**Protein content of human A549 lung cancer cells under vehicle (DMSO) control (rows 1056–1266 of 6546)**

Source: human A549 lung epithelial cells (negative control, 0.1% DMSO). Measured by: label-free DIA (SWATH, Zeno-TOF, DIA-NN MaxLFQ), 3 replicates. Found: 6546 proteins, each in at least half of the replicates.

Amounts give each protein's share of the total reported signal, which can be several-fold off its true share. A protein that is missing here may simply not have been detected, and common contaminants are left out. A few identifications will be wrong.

CD59 (CD59 glycoprotein): 0.016%; CYRIB (CYFIP-related Rac1 interactor B): 0.016%; RPS21 (Small ribosomal subunit protein eS21): 0.016%; APEH (Acylamino-acid-releasing enzyme): 0.016%; CPSF6 (Cleavage and polyadenylation specificity factor subunit 6): 0.016%; CLIC4 (Chloride intracellular channel protein 4): 0.016%; ITPRIP (Inositol 1,4,5-trisphosphate receptor-interacting protein): 0.016%; PAK1IP1 (p21-activated protein kinase-interacting protein 1): 0.016%; NUMA1 (Nuclear mitotic apparatus protein 1): 0.016%; TOR1AIP1 (Torsin-1A-interacting protein 1): 0.016%; RTN3 (Reticulon-3): 0.016%; ECE1 (Endothelin-converting enzyme 1): 0.016%; HYOU1 (Hypoxia up-regulated protein 1): 0.016%; SYAP1 (Synapse-associated protein 1): 0.016%; CDK2 (Cyclin-dependent kinase 2): 0.016%; SKP1 (S-phase kinase-associated protein 1): 0.016%; UMPS (Uridine 5'-monophosphate synthase): 0.016%; BCLAF1 (Bcl-2-associated transcription factor 1): 0.016%; QDPR (Dihydropteridine reductase): 0.016%; TOP2A (DNA topoisomerase 2-alpha): 0.016%; EIF2AK2 (Interferon-induced, double-stranded RNA-activated protein kinase): 0.016%; IAH1 (Isoamyl acetate-hydrolyzing esterase 1 homolog): 0.016%.
CFL2 (Cofilin-2): 0.016%; EHD2 (EH domain-containing protein 2): 0.016%; ASAH1 (Acid ceramidase): 0.016%; EFTUD2 (116 kDa U5 small nuclear ribonucleoprotein component): 0.016%; NDUFA9 (NADH dehydrogenase [ubiquinone] 1 alpha subcomplex subunit 9, mitochondrial): 0.016%; RALA (Ras-related protein Ral-A): 0.016%; SARS2 (Serine--tRNA ligase, mitochondrial): 0.016%; PRXL2A (Peroxiredoxin-like 2A): 0.016%; MAT2B (Methionine adenosyltransferase 2 subunit beta): 0.016%; IPO4 (Importin-4): 0.016%; NMT1 (Glycylpeptide N-tetradecanoyltransferase 1): 0.016%; PRPF6 (Pre-mRNA-processing factor 6): 0.016%; BUB3 (Mitotic checkpoint protein BUB3): 0.016%; NDUFS2 (NADH dehydrogenase [ubiquinone] iron-sulfur protein 2, mitochondrial): 0.016%; HM13 (Signal peptide peptidase): 0.016%; LIMA1 (LIM domain and actin-binding protein 1): 0.016%; EPS8L2 (Epidermal growth factor receptor kinase substrate 8-like protein 2): 0.016%; ABCC1 (Multidrug resistance-associated protein 1): 0.016%; LIMD1 (LIM domain-containing protein 1): 0.016%; ALDH1B1 (Aldehyde dehydrogenase X, mitochondrial): 0.016%; SF3A1 (Splicing factor 3A subunit 1): 0.016%; ACOT9 (Acyl-coenzyme A thioesterase 9, mitochondrial): 0.016%.
PAIP1 (Polyadenylate-binding protein-interacting protein 1): 0.016%; ITGA3 (Integrin alpha-3): 0.016%; PPP1CB (Serine/threonine-protein phosphatase PP1-beta catalytic subunit): 0.016%; ADAM10 (Disintegrin and metalloproteinase domain-containing protein 10): 0.016%; CHMP2A (Charged multivesicular body protein 2a): 0.015%; MLEC (Malectin): 0.015%; NEDD8 (Ubiquitin-like protein NEDD8): 0.015%; TOMM20 (Mitochondrial import receptor subunit TOM20 homolog): 0.015%; RAD50 (DNA repair protein RAD50): 0.015%; CHEK1 (Serine/threonine-protein kinase Chk1): 0.015%; PSIP1 (PC4 and SFRS1-interacting protein): 0.015%; ANP32E (Acidic leucine-rich nuclear phosphoprotein 32 family member E): 0.015%; TOMM40 (Mitochondrial import receptor subunit TOM40 homolog): 0.015%; NIP7 (60S ribosome subunit biogenesis protein NIP7 homolog): 0.015%; SEC22B (Vesicle-trafficking protein SEC22b): 0.015%; SF3A3 (Splicing factor 3A subunit 3): 0.015%; LRRC47 (Leucine-rich repeat-containing protein 47): 0.015%; DDX46 (Probable ATP-dependent RNA helicase DDX46): 0.015%; COPE (Coatomer subunit epsilon): 0.015%; GYG1 (Glycogenin-1): 0.015%; RAB35 (Ras-related protein Rab-35): 0.015%; GGH (Gamma-glutamyl hydrolase): 0.015%.
M6PR (Cation-dependent mannose-6-phosphate receptor): 0.015%; DHRS3 (Short-chain dehydrogenase/reductase 3): 0.015%; RANGAP1 (Ran GTPase-activating protein 1): 0.015%; ETHE1 (Persulfide dioxygenase ETHE1, mitochondrial): 0.015%; SKIC8 (Superkiller complex protein 8): 0.015%; PMVK (Phosphomevalonate kinase): 0.015%; SRI (Sorcin): 0.015%; SNRNP200 (U5 small nuclear ribonucleoprotein 200 kDa helicase): 0.015%; TECR (Very-long-chain enoyl-CoA reductase): 0.015%; GALM (Galactose mutarotase): 0.015%; TPT1 (Translationally-controlled tumor protein): 0.015%; HK1 (Hexokinase-1): 0.015%; PELO (Protein pelota homolog): 0.015%; SEC23IP (SEC23-interacting protein): 0.015%; COA3 (Cytochrome c oxidase assembly factor 3 homolog, mitochondrial): 0.015%; SPCS3 (Signal peptidase complex subunit 3): 0.015%; CCAR2 (Cell cycle and apoptosis regulator protein 2): 0.015%; MRPS25 (Small ribosomal subunit protein mS25): 0.015%; ESYT1 (Extended synaptotagmin-1): 0.015%; EIF2A (Eukaryotic translation initiation factor 2A): 0.015%; RRP12 (RRP12-like protein): 0.015%; SUCLA2 (Succinate--CoA ligase [ADP-forming] subunit beta, mitochondrial): 0.015%.
TSN (Translin): 0.015%; SEC23A (Protein transport protein Sec23A): 0.015%; CYCS (Cytochrome c): 0.015%; ZCCHC3 (Zinc finger CCHC domain-containing protein 3): 0.015%; DHRS7 (Dehydrogenase/reductase SDR family member 7): 0.015%; CCAR1 (Cell division cycle and apoptosis regulator protein 1): 0.015%; CAV1 (Caveolin-1): 0.015%; FKBP9 (Peptidyl-prolyl cis-trans isomerase FKBP9): 0.015%; SRSF11 (Serine/arginine-rich splicing factor 11): 0.015%; EHD1 (EH domain-containing protein 1): 0.015%; TMEM106B (Transmembrane protein 106B): 0.015%; PSMF1 (Proteasome inhibitor PI31 subunit): 0.015%; U2AF1 (Splicing factor U2AF 35 kDa subunit): 0.015%; PVR (Poliovirus receptor): 0.015%; RHOT2 (Mitochondrial Rho GTPase 2): 0.015%; YKT6 (Synaptobrevin homolog YKT6): 0.015%; MCM6 (DNA replication licensing factor MCM6): 0.015%; BAG2 (BAG family molecular chaperone regulator 2): 0.015%; NIT1 (Deaminated glutathione amidase): 0.015%; ME2 (NAD-dependent malic enzyme, mitochondrial): 0.015%; CGN (Cingulin): 0.015%; FKBP2 (Peptidyl-prolyl cis-trans isomerase FKBP2): 0.015%.
SHTN1 (Shootin-1): 0.015%; PRTFDC1 (Phosphoribosyltransferase domain-containing protein 1): 0.015%; DSG2 (Desmoglein-2): 0.015%; SCARB1 (Scavenger receptor class B member 1): 0.015%; PNPT1 (Polyribonucleotide nucleotidyltransferase 1, mitochondrial): 0.015%; AP1M1 (AP-1 complex subunit mu-1): 0.015%; CPPED1 (Serine/threonine-protein phosphatase CPPED1): 0.015%; TSFM (Elongation factor Ts, mitochondrial): 0.015%; PRPF8 (Pre-mRNA-processing-splicing factor 8): 0.015%; IGF2R (Cation-independent mannose-6-phosphate receptor): 0.015%; HLA-C (HLA class I histocompatibility antigen, C alpha chain): 0.015%; UBQLN4 (Ubiquilin-4): 0.014%; CSTF1 (Cleavage stimulation factor subunit 1): 0.014%; ATP6V0D1 (V-type proton ATPase subunit d 1): 0.014%; NSUN2 (RNA cytosine C(5)-methyltransferase NSUN2): 0.014%; ILVBL (2-hydroxyacyl-CoA lyase 2): 0.014%; RAB14 (Ras-related protein Rab-14): 0.014%; H1-0 (Histone H1.0): 0.014%; PAK2 (Serine/threonine-protein kinase PAK 2): 0.014%; MESD (LRP chaperone MESD): 0.014%; NTPCR (Cancer-related nucleoside-triphosphatase): 0.014%; NUFIP2 (FMR1-interacting protein NUFIP2): 0.014%.
LETM1 (Mitochondrial proton/calcium exchanger protein): 0.014%; CD47 (Leukocyte surface antigen CD47): 0.014%; UBQLN2 (Ubiquilin-2): 0.014%; CNN3 (Calponin-3): 0.014%; AP2A2 (AP-2 complex subunit alpha-2): 0.014%; DDB2 (DNA damage-binding protein 2): 0.014%; CPNE1 (Copine-1): 0.014%; CSNK2B (Casein kinase II subunit beta): 0.014%; TOMM70 (Mitochondrial import receptor subunit TOM70): 0.014%; CTPS1 (CTP synthase 1): 0.014%; TRIM25 (E3 ubiquitin/ISG15 ligase TRIM25): 0.014%; ATPAF1 (ATP synthase mitochondrial F1 complex assembly factor 1): 0.014%; HSD17B11 (Estradiol 17-beta-dehydrogenase 11): 0.014%; GNL3 (Guanine nucleotide-binding protein-like 3): 0.014%; DPM1 (Dolichol-phosphate mannosyltransferase subunit 1): 0.014%; IDH3B (Isocitrate dehydrogenase [NAD] subunit beta, mitochondrial): 0.014%; TRMT112 (Multifunctional methyltransferase subunit TRM112-like protein): 0.014%; MYL6 (Myosin light polypeptide 6): 0.014%; LPCAT1 (Lysophosphatidylcholine acyltransferase 1): 0.014%; NUDT2 (Bis(5'-nucleosyl)-tetraphosphatase [asymmetrical]): 0.014%; DNM1L (Dynamin-1-like protein): 0.014%; ERP44 (Endoplasmic reticulum resident protein 44): 0.014%.
ADAR (Double-stranded RNA-specific adenosine deaminase): 0.014%; SRP68 (Signal recognition particle subunit SRP68): 0.014%; PSPC1 (Paraspeckle component 1): 0.014%; ADRM1 (Proteasomal ubiquitin receptor ADRM1): 0.014%; DDX27 (Probable ATP-dependent RNA helicase DDX27): 0.014%; MYG1 (MYG1 exonuclease): 0.014%; PABPC4 (Polyadenylate-binding protein 4): 0.014%; ERLIN1 (Erlin-1): 0.014%; TSPAN9 (Tetraspanin-9): 0.014%; HIBADH (3-hydroxyisobutyrate dehydrogenase, mitochondrial): 0.014%; HEXA (Beta-hexosaminidase subunit alpha): 0.014%; TRMT10C (tRNA methyltransferase 10 homolog C): 0.014%; PGAM5 (Serine/threonine-protein phosphatase PGAM5, mitochondrial): 0.014%; NANS (N-acetylneuraminate-9-phosphate synthase): 0.014%; PRKRA (Interferon-inducible double-stranded RNA-dependent protein kinase activator A): 0.014%; YBX3 (Y-box-binding protein 3): 0.014%; DYNC1LI2 (Cytoplasmic dynein 1 light intermediate chain 2): 0.014%; RPL26 (Large ribosomal subunit protein uL24): 0.014%; TPP1 (Tripeptidyl-peptidase 1): 0.014%; ACADM (Medium-chain specific acyl-CoA dehydrogenase, mitochondrial): 0.014%; MOB1B/MOB1A (MOB kinase activator 1B): 0.014%; CERS2 (Ceramide synthase 2): 0.014%.
TAPBP (Tapasin): 0.014%; HIBCH (3-hydroxyisobutyryl-CoA hydrolase, mitochondrial): 0.014%; UBE2L3 (Ubiquitin-conjugating enzyme E2 L3): 0.014%; PACSIN2 (Protein kinase C and casein kinase substrate in neurons protein 2): 0.014%; RAB5A (Ras-related protein Rab-5A): 0.014%; PITRM1 (Presequence protease, mitochondrial): 0.014%; STIM1 (Stromal interaction molecule 1): 0.014%; POLRMT (DNA-directed RNA polymerase, mitochondrial): 0.014%; BRIX1 (Ribosome biogenesis protein BRX1 homolog): 0.014%; TMEM214 (Transmembrane protein 214): 0.014%; CTNNB1 (Catenin beta-1): 0.014%; MTHFD2 (Bifunctional methylenetetrahydrofolate dehydrogenase/cyclohydrolase, mitochondrial): 0.014%; PPCS (Phosphopantothenate--cysteine ligase): 0.014%; IST1 (IST1 homolog): 0.014%; RDH11 (Retinol dehydrogenase 11): 0.014%; TCERG1 (Transcription elongation regulator 1): 0.014%; NCLN (BOS complex subunit NCLN): 0.014%; KPNA6 (Importin subunit alpha-7): 0.014%; DIABLO (Diablo IAP-binding mitochondrial protein): 0.014%; RNMT (mRNA cap guanine-N(7) methyltransferase): 0.014%; SLC25A13 (Electrogenic aspartate/glutamate antiporter SLC25A13, mitochondrial): 0.014%; STK24 (Serine/threonine-protein kinase 24): 0.014%.
MSH2 (DNA mismatch repair protein Msh2): 0.013%; KIF14 (Kinesin-like protein KIF14): 0.013%; TRIM16 (Tripartite motif-containing protein 16): 0.013%; ARL8B (ADP-ribosylation factor-like protein 8B): 0.013%; LSM2 (U6 snRNA-associated Sm-like protein LSm2): 0.013%; SRPRB (Signal recognition particle receptor subunit beta): 0.013%; MTDH (Protein LYRIC): 0.013%; CNBP (CCHC-type zinc finger nucleic acid binding protein): 0.013%; SRSF10 (Serine/arginine-rich splicing factor 10): 0.013%; MYO1E (Unconventional myosin-Ie): 0.013%; NPTN (Neuroplastin): 0.013%; HSPA4L (Heat shock 70 kDa protein 4L): 0.013%; HADH (Hydroxyacyl-coenzyme A dehydrogenase, mitochondrial): 0.013%.